Title: hpf (Ribosome hibernation promotion factor), Staphylococcus aureus

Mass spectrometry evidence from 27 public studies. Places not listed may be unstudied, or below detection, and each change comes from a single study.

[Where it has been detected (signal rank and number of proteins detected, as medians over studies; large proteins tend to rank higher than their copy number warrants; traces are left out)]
• cultured cells [no. 140 of 1300 (22 studies, middle half 78 to 210)]

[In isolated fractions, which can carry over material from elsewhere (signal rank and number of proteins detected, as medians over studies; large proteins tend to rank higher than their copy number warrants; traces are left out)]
• cultured cells, cell surface [no. 83 of 560 (3 studies, 82 to 110)]
• cultured cells, culture medium [no. 230 of 1100 (2 studies, 120 to 330)]
• cultured cells, cytoplasm [no. 220 of 730 (1 study)]

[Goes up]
• Staphylococcus aureus strain BPH2760 cultured cells | pooled human serum (2 h) vs RPMI 1640 medium (2 h) | 1.6-fold (n=6)
• Staphylococcus aureus strain BPH2819 cultured cells | pooled human serum (2 h) vs RPMI 1640 medium (2 h) | 1.8-fold (n=6)
• secreted proteins (TCA-precipitated culture supernatant) of Staphylococcus aureus USA300 LAC grown in TSB for 15 h | xdrA mutant vs wild type, stationary phase (15 h) | 1.7-fold (n=3)
• ciprofloxacin-resistant Staphylococcus aureus (strain NCTC 8325 background) | A549 cell infection environment vs TSB medium | 8.3-fold (n=3)
• ciprofloxacin-sensitive Staphylococcus aureus (strain NCTC 8325 background) | A549 cell infection environment vs TSB medium | 2.1-fold (n=3)
• Staphylococcus aureus USA300 JE2 strains grown in Mueller-Hinton broth | monensin-resistant mutant 2 vs susceptible parent strain | 1.6-fold (n=2)
• cells of Staphylococcus aureus USA300 LAC grown in TSB | 6 h vs 3 h of growth | 3.1-fold (n=4)
• cells of Staphylococcus aureus USA300 LAC grown in TSB | 16 h vs 3 h of growth | 4.1-fold (n=4)
• secreted proteins from Staphylococcus aureus USA300 LAC cultures grown in TSB | 6 h vs 3 h of growth | 1.6-fold (n=4)
• secreted proteins from Staphylococcus aureus USA300 LAC cultures grown in TSB | 16 h vs 3 h of growth | 3.3-fold (n=4)

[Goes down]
• ciprofloxacin-resistant Staphylococcus aureus (strain NCTC 8325 background) vs ciprofloxacin-sensitive Staphylococcus aureus (strain NCTC 8325 background) | ciprofloxacin-resistant vs ciprofloxacin-sensitive strain, both in TSB medium | 3.1-fold (n=3)
• Staphylococcus aureus USA300 JE2 cultures in BHI broth | cefazolin (16 µg/mL) vs untreated | 3.4-fold (n=3)
• Staphylococcus aureus JE2 (MRSA) cultures grown on agar | growth in milk vs growth on bovine serum | 1.5-fold (n=5)

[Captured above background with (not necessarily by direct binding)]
• activity-based probe pull-downs from Staphylococcus aureus cells | ABP2 probe (5 uM) vs DMSO | 2.5-fold (n=3)

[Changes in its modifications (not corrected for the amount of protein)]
• T12 phosphorylation (Q2G055): Staphylococcus aureus cultures exposed to acidic DMEM | stp deletion vs wild type | 2.6-fold higher (n=4)
• T12 phosphorylation (Q2G055): Staphylococcus aureus NCTC 8325 cells | acidic pH 5.5 vs pH 7.4, wild type | 31-fold higher (n=4)